Title: Ighv2-9-1 (Immunoglobulin heavy variable 2-9-1), Mus musculus [A0A075B697]

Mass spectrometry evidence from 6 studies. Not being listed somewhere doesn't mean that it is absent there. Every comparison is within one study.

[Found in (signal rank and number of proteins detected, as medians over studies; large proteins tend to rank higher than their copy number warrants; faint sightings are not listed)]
• blood plasma  #370 of 960 (4 studies, 230 to 520)
• bloodstream-form parasites (Trypanosoma brucei brucei with Mus musculus)  #2600 of 5300 (1 study)
• thoracic aorta  #4600 of 7900 (1 study)
• spleen  #5400 of 8300 (1 study)

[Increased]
• 12 days after Trypanosoma brucei brucei infection vs before infection, in control Black mice — blood plasma of C57BL/6 (Black) mice — 5.4× (n=3)
• 12 days after Trypanosoma brucei brucei infection vs before infection, in haptoglobin-knockout mice — blood plasma of haptoglobin-knockout mice — 25× (n=3)